Title: Homo sapiens CAAX prenyl protease 1 homolog (ZMPSTE24) [O75844] (entries 1 to 239 of 959)

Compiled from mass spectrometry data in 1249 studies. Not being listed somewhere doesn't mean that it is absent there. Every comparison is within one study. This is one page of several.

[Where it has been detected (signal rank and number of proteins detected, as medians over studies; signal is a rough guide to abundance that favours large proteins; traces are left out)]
• 3D bone model	rank 120 of 3300 (1 study)
• THP-1 macrophages	rank 140 of 4000 (10 studies, middle half 96 to 210)
• THP-1 cells (Homo sapiens with Semliki Forest virus)	rank 190 of 4900 (1 study)
• THP-1 cells	rank 240 of 4400 (20 studies, middle half 200 to 320)
• THP-1 cells (Homo sapiens with Mycobacterium marinum)	rank 200 of 3100 (1 study)
• PEO1 cells	rank 350 of 6300 (1 study)
• 293T cells (Homo sapiens with Severe acute respiratory syndrome coronavirus 2)	rank 410 of 7600 (1 study)
• COR-L24 cells	rank 450 of 8500 (1 study)
• THP-1 macrophages (Homo sapiens with Vaccinia virus)	rank 470 of 7200 (1 study)
• N/TERT-1 keratinocytes	rank 480 of 6900 (1 study)
• MKN45 cells	rank 300 of 2400 (1 study)
• Huh7 cells (Homo sapiens with SARS coronavirus)	rank 480 of 6500 (1 study)
• bladder cancer cell lines	rank 440 of 4900 (1 study)
• bile duct	rank 430 of 4600 (1 study)
• astrocytes (Homo sapiens with Severe acute respiratory syndrome coronavirus 2)	rank 500 of 5600 (1 study)
• TT cells	rank 600 of 8100 (1 study)
• Huh7 cells (Homo sapiens with MERS coronavirus)	rank 590 of 6900 (1 study)
• Calu-3 cells	rank 640 of 7400 (2 studies, 270 to 1000)
• NUGC-4 cells	rank 360 of 2300 (1 study)
• valve interstitial cells	rank 650 of 7600 (1 study)
• proximal tubular epithelial cells	rank 620 of 6400 (1 study)
• astrocytes (Homo sapiens with Human immunodeficiency virus 1 with Severe acute respiratory syndrome coronavirus 2)	rank 580 of 5600 (1 study)
• pericytes	rank 630 of 6500 (1 study)
• BJ fibroblasts	rank 400 of 2500 (1 study)
• mammary xenograft tumor (Homo sapiens with Mus musculus)	rank 740 of 8100 (1 study)
• KM12SM cells	rank 670 of 6700 (1 study)
• SW1463 cells	rank 760 of 8600 (1 study)
• HCT-15 cells	rank 610 of 5400 (1 study)
• KM12C cells	rank 680 of 6800 (1 study)
• VL-17A cells	rank 670 of 6100 (1 study)
• glioma stem cells	rank 740 of 7000 (3 studies, 710 to 1700)
• colorectal cancer organoids	rank 700 of 6300 (2 studies, 670 to 740)
• cultured cancer cells	rank 820 of 8300 (1 study)
• Calu-3 cells (Homo sapiens with Severe acute respiratory syndrome coronavirus 2)	rank 770 of 7400 (4 studies, 400 to 1000)
• organotypic epidermis	rank 750 of 6700 (1 study)
• SW1990 cells	rank 770 of 7000 (1 study)
• ABC-1 cells	rank 530 of 3300 (1 study)
• 1321N1 cells	rank 960 of 11000 (1 study)
• MDA-MB-468 cells	rank 710 of 5600 (5 studies, 290 to 960)
• cultured breast cell line	rank 800 of 6900 (1 study)
• placenta barrier model	rank 800 of 7000 (1 study)
• Hs 578T cells	rank 730 of 5800 (1 study)
• low-grade serous ovarian cancer cells	rank 570 of 3400 (1 study)
• IMR-90 cells	rank 840 of 7500 (1 study)
• Merkel cell carcinoma xenograft tumor (Homo sapiens with Mus musculus)	rank 1000 of 11000 (1 study)
• 293T cells	rank 720 of 5400 (2 studies, 380 to 1100)
• urothelial tumor cells	rank 610 of 3700 (1 study)
• SF188 cells	rank 530 of 2800 (1 study)
• hepatic stellate cells	rank 810 of 6400 (1 study)
• CD4+ CAR-T cells	rank 740 of 5100 (1 study)
• MFM223 and MDA-MB-231 cells	rank 860 of 6900 (1 study)
• glioblastoma stem cells	rank 560 of 2900 (2 studies, 290 to 840)
• OV231 cells	rank 900 of 7200 (1 study)
• BLM cells	rank 940 of 7700 (1 study)
• A673 cells	rank 820 of 5900 (2 studies, 410 to 1200)
• mature monocyte-derived dendritic cells (Homo sapiens with human herpesvirus 1)	rank 660 of 3800 (1 study)
• LM2 cells	rank 930 of 7400 (1 study)
• monocyte-derived mature dendritic cells (Homo sapiens with Human alphaherpesvirus 1)	rank 680 of 3900 (1 study)
• articular chondrocytes	rank 930 of 7200 (1 study)
• tumor-associated macrophages	rank 750 of 4700 (2 studies, 330 to 1200)
• OVCAR-3 cells	rank 1000 of 8700 (2 studies, 530 to 1600)
• H4 cells	rank 800 of 5100 (1 study)
• T-REx-293 cells	rank 950 of 7100 (2 studies, 700 to 1200)
• urothelial tumoroids	rank 710 of 3800 (1 study)
• SU.86.86 cells	rank 1000 of 7900 (1 study)
• GP2d cells	rank 910 of 6200 (1 study)
• HPNE cells	rank 820 of 4900 (1 study)
• cervical squamous cell carcinoma cells	rank 920 of 6300 (1 study)
• differentiated neural progenitor cells	rank 890 of 5900 (1 study)
• BT-20 cells	rank 900 of 6000 (2 studies, 820 to 990)
• MNT-1 cells	rank 890 of 5800 (2 studies, 610 to 1200)
• pericytes (Homo sapiens with Human immunodeficiency virus 1 with Severe acute respiratory syndrome coronavirus 2)	rank 950 of 6500 (1 study)
• iPSC-derived cardioids	rank 800 of 4600 (1 study)
• A549 cells (Homo sapiens with Influenza A virus)	rank 1000 of 7100 (4 studies, 960 to 1600)
• MKL-1 cells (Homo sapiens with Merkel cell polyomavirus)	rank 760 of 3900 (1 study)
• limbal epithelial stem cells	rank 780 of 4100 (1 study)
• CD8+ CAR-T cells	rank 980 of 6400 (1 study)
• OMM2.3 cells	rank 710 of 3300 (1 study)
• prostate cancer cells	rank 1100 of 8400 (2 studies, 840 to 1400)
• PSN1 cells	rank 1200 of 8900 (1 study)
• HFF-1 cells (Homo sapiens with Human betaherpesvirus 5)	rank 890 of 5100 (1 study)
• HAP1 cells	rank 1000 of 7000 (12 studies, middle half 740 to 1400)
• aortic smooth muscle cells	rank 910 of 5300 (1 study)
• OKF6/TERT1 cells	rank 810 of 4100 (1 study)
• MIA PaCa-2 cells	rank 950 of 5600 (10 studies, middle half 780 to 1000)
• NCI-H292 cells	rank 970 of 6000 (1 study)
• pericytes (Homo sapiens with Severe acute respiratory syndrome coronavirus 2)	rank 1000 of 6500 (1 study)
• HFE145 cells	rank 620 of 2400 (1 study)
• QBI-293 cells	rank 1100 of 7000 (1 study)
• astrocytes	rank 890 of 4800 (2 studies, 360 to 1400)
• WM239A cells	rank 1100 of 7200 (1 study)
• SET-2 cells	rank 1000 of 5900 (1 study)
• HFFF2 cells (Homo sapiens with Human betaherpesvirus 5)	rank 1100 of 6800 (1 study)
• HEL cells	rank 980 of 5500 (1 study)
• T-ALL cells	rank 1100 of 7500 (1 study)
• SGBS preadipocytes	rank 680 of 2600 (1 study)
• BT-549 cells	rank 1100 of 7000 (3 studies, 1100 to 1400)
• VCaP cells	rank 1100 of 6300 (2 studies, 1000 to 1100)
• ACH-3P cells	rank 680 of 2600 (1 study)
• gastric cancer cell lines	rank 1200 of 7500 (1 study)
• blood platelets	rank 760 of 3200 (3 studies, 670 to 910)
• Huh7 cells	rank 1100 of 6900 (13 studies, middle half 710 to 1700)
• iPSC-derived dopaminergic neurons	rank 1300 of 8800 (1 study)
• breast cell lines	rank 660 of 2300 (1 study)
• LS1034 cells	rank 1200 of 7900 (1 study)
• Huh1 cells	rank 1000 of 5900 (2 studies, 780 to 1300)
• osteoblasts	rank 1200 of 7100 (1 study)
• A549 cells (Homo sapiens with Human adenovirus C serotype 5)	rank 1000 of 5600 (1 study)
• cancer-associated fibroblasts	rank 1100 of 6700 (2 studies, 990 to 1300)
• 22Rv1 cells	rank 1000 of 5200 (7 studies, 850 to 2000)
• hTERT RPE-1 cells	rank 1200 of 7100 (3 studies, 910 to 3200)
• RH36 cells	rank 920 of 4300 (1 study)
• HEK293 cells	rank 1100 of 6000 (45 studies, middle half 970 to 1400)
• A431 cells	rank 1100 of 6200 (4 studies, 890 to 1300)
• LS180 cells	rank 1500 of 11000 (1 study)
• KYSE-270 cells	rank 1300 of 8300 (1 study)
• endothelial colony forming cells	rank 1300 of 8300 (1 study)
• iPSC-derived astrocytes	rank 1200 of 6800 (4 studies, 740 to 1800)
• LM3 cells	rank 1100 of 5300 (1 study)
• MCF7 and T47D cells	rank 1200 of 7400 (1 study)
• HSMM-C3 cells	rank 930 of 4100 (1 study)
• stem cell-derived cerebral organoids	rank 1100 of 5600 (1 study)
• NCI-H1568 cells	rank 1200 of 7200 (1 study)
• pancreatic β-like cell spheroids	rank 720 of 2400 (1 study)
• Flp-In T-REx 293 cells	rank 1300 of 8300 (1 study)
• NB1 cells	rank 1400 of 8300 (2 studies, 840 to 1900)
• patient-derived glioblastoma cells	rank 950 of 4100 (1 study)
• NALM-6 cells	rank 1400 of 8100 (1 study)
• osteosarcoma cells	rank 1300 of 7100 (1 study)
• H441 cells	rank 1300 of 7600 (3 studies, 560 to 1400)
• LN-229 cells	rank 680 of 2000 (2 studies, 410 to 940)
• kidney tubular epithelial cells	rank 1500 of 9200 (1 study)
• AC16 cells	rank 1200 of 6500 (2 studies, 1200 to 1300)
• fibroblasts	rank 1200 of 5700 (6 studies, 660 to 1800)
• monocyte-derived mature dendritic cells	rank 960 of 3900 (1 study)
• SK-MEL-28 cells	rank 1300 of 7000 (2 studies, 1200 to 1400)
• hepatocyte-like cells	rank 880 of 3300 (1 study)
• U-87 MG cells	rank 1100 of 5200 (4 studies, 280 to 1900)
• SK-BR-3 cells	rank 1200 of 5600 (3 studies, 760 to 2800)
• Mast97 cells	rank 1500 of 8700 (1 study)
• HEK293T cells (Homo sapiens with Severe acute respiratory syndrome coronavirus 2)	rank 1100 of 5200 (1 study)
• fibroblasts (Homo sapiens with Human betaherpesvirus 5)	rank 1300 of 6900 (1 study)
• SCC-25 cells	rank 890 of 3300 (1 study)
• glioblastoma cells	rank 1300 of 6400 (5 studies, 780 to 2700)
• KM12L4a cells	rank 1200 of 5600 (1 study)
• urothelial cells (Homo sapiens with BK polyomavirus)	rank 1400 of 7500 (1 study)
• urothelial cells	rank 1400 of 7500 (1 study)
• Capan-2 cells	rank 950 of 3700 (2 studies, 580 to 1300)
• Huh-7 Lunet cells	rank 820 of 2700 (1 study)
• blood outgrowth endothelial cells	rank 1400 of 8300 (1 study)
• GAMG cells	rank 1300 of 7000 (2 studies, 770 to 1900)
• iPSC-derived astrocytes (Homo sapiens with JC polyomavirus)	rank 1400 of 7600 (1 study)
• AMO-1 cells	rank 1100 of 5300 (1 study)
• HepG2 cells	rank 1200 of 6000 (20 studies, middle half 920 to 1500)
• SW620 cells	rank 1300 of 6500 (5 studies, 810 to 2200)
• MEG-01 cells	rank 1400 of 7300 (2 studies, 1200 to 1500)
• femoral artery	rank 970 of 3600 (1 study)
• bone marrow mesenchymal stem cells	rank 1200 of 5500 (2 studies, 1000 to 1400)
• anterior lens capsule	rank 1200 of 5500 (1 study)
• monocyte-derived macrophages	rank 1000 of 3900 (10 studies, middle half 840 to 1300)
• HCC1937 cells	rank 1000 of 4100 (1 study)
• HPAF-II cells	rank 1000 of 3800 (2 studies, 570 to 1400)
• NCH82 cells	rank 820 of 2600 (1 study)
• head and neck squamous cell carcinoma tumor	rank 1600 of 9200 (1 study)
• cardiac endothelial cells	rank 1500 of 8400 (1 study)
• DU145 cells	rank 1300 of 6200 (2 studies, 1000 to 1500)
• MDA-MB-415 cells	rank 1000 of 4000 (1 study)
• metastatic pancreatic ductal adenocarcinoma tumor	rank 1400 of 7000 (1 study)
• SaOS-2 cells	rank 1400 of 7000 (1 study)
• BPH1 cells	rank 650 of 1600 (1 study)
• HMy2.C1R cells	rank 1400 of 7700 (1 study)
• mature monocyte-derived dendritic cells	rank 1000 of 3800 (1 study)
• gingival fibroblasts (Homo sapiens with Human alphaherpesvirus 1)	rank 1200 of 5200 (1 study)
• fibroblasts (Homo sapiens with human cytomegalovirus)	rank 1300 of 6600 (1 study)
• UT-7 cells	rank 1300 of 5900 (1 study)
• 143B cells	rank 1100 of 4500 (1 study)
• SK-N-BE(2) cells	rank 1300 of 6600 (2 studies, 1300 to 1400)
• liver endothelial cells	rank 1500 of 8400 (1 study)
• NCI-H929 cells	rank 1500 of 8500 (1 study)
• SeAx cells	rank 980 of 3500 (1 study)
• A549-hACE2 cells (Homo sapiens with Severe acute respiratory syndrome coronavirus 2)	rank 1400 of 6700 (1 study)
• mesangial cells	rank 1400 of 6800 (1 study)
• PC-3 cells	rank 1300 of 5800 (10 studies, middle half 970 to 1400)
• pancreatic cancer cell lines	rank 990 of 3500 (1 study)
• BT-474 cells	rank 1500 of 7700 (2 studies, 1000 to 1900)
• MAST109 cells	rank 1600 of 8700 (1 study)
• A549-hACE2 cells	rank 1400 of 6700 (1 study)
• HL-60 cells	rank 1200 of 5400 (5 studies, 760 to 2300)
• CuFi-5 cells	rank 1000 of 3700 (1 study)
• MDA-MB-435 cells	rank 760 of 2000 (1 study)
• pancreatic cancer cells	rank 1300 of 6300 (3 studies, 610 to 1800)
• neural stem cells	rank 1600 of 8400 (2 studies, 1300 to 1800)
• RD cells	rank 1500 of 7700 (2 studies, 1200 to 1700)
• pluripotent stem cells	rank 1300 of 5600 (1 study)
• Mono-Mac-6 cells	rank 1300 of 6000 (1 study)
• A549-ACE2 cells	rank 1300 of 5700 (3 studies, 630 to 1700)
• MDA-MB-231-LM2 cells	rank 1300 of 5600 (1 study)
• amniotic fluid cells	rank 890 of 2700 (1 study)
• KCNR cells	rank 1600 of 8700 (1 study)
• HFFF2 cells	rank 1400 of 6700 (1 study)
• dermal microvascular endothelial cells	rank 1400 of 6700 (2 studies, 1100 to 1700)
• SW480 cells	rank 1400 of 6900 (7 studies, 1100 to 2200)
• Huh7 cells (Homo sapiens with Severe acute respiratory syndrome coronavirus 2)	rank 1300 of 5900 (2 studies, 290 to 2300)
• pheochromocytoma cells	rank 1000 of 3600 (1 study)
• bone marrow mesenchymal stromal cells	rank 1200 of 4800 (2 studies, 910 to 1500)
• U2OS cells	rank 1200 of 4800 (20 studies, middle half 1100 to 1500)
• low-grade serous ovarian carcinoma cell lines	rank 1300 of 5500 (1 study)
• SUM159PT cells	rank 1300 of 5600 (4 studies, 920 to 1300)
• A549-ACE2 cells (Homo sapiens with Severe acute respiratory syndrome coronavirus 2)	rank 1300 of 5700 (3 studies, 630 to 1800)
• monocyte-derived mature dendritic cells (Homo sapiens with Human alphaherpesvirus 2)	rank 1100 of 3900 (1 study)
• T24 cells	rank 1300 of 5700 (3 studies, 1200 to 2700)
• ME-1 cells	rank 1300 of 5800 (1 study)
• dermal fibroblasts	rank 1300 of 5700 (9 studies, middle half 1100 to 1400)
• HEK293 Flp-In cells	rank 1600 of 8400 (1 study)
• coronary artery endothelial cells	rank 1200 of 4800 (1 study)
• CD8+ T cell clones	rank 930 of 2800 (1 study)
• liver spheroids	rank 1100 of 3700 (2 studies, 910 to 1200)
• embryoid bodies	rank 1500 of 7200 (1 study)
• KM12 cells	rank 1300 of 5500 (2 studies, 1200 to 1400)
• LS174T cells	rank 1200 of 4700 (2 studies, 770 to 1600)
• iPSC-derived cardiac cells	rank 1400 of 6800 (1 study)
• bronchoalveolar lavage fluid	rank 1200 of 4600 (1 study)
• kidney endothelial cells	rank 1600 of 8500 (1 study)
• MCF10A cells	rank 1300 of 5600 (9 studies, middle half 1100 to 1700)
• SiHa cells (Homo sapiens with Human papillomavirus type 16)	rank 1100 of 3900 (1 study)
• NT2 cells	rank 1400 of 6100 (2 studies, 1000 to 1800)
• platelets	rank 1000 of 3300 (6 studies, 720 to 2400)
• ARPE-19 cells	rank 1400 of 6600 (2 studies, 1300 to 1600)
• SK-MEL-147 cells	rank 1600 of 8000 (1 study)
• induced hepatocytes	rank 1400 of 5900 (1 study)
• exocrine pancreas	rank 1400 of 5800 (2 studies, 1000 to 1700)
• peripheral blood leukemia cells	rank 1300 of 5600 (3 studies, 1200 to 1500)
• craniopharyngioma	rank 1100 of 3600 (1 study)
• LNCaP cells	rank 1400 of 6000 (7 studies, 950 to 2800)
• liver sinusoidal endothelial cells	rank 1500 of 6800 (1 study)
• HFFF-TERT fibroblasts (Homo sapiens with human cytomegalovirus)	rank 1400 of 5800 (1 study)
• MCF7-TR cells	rank 1000 of 3100 (1 study)
• lung endothelial cells	rank 1700 of 8500 (1 study)
• adrenal medulla	rank 890 of 2400 (1 study)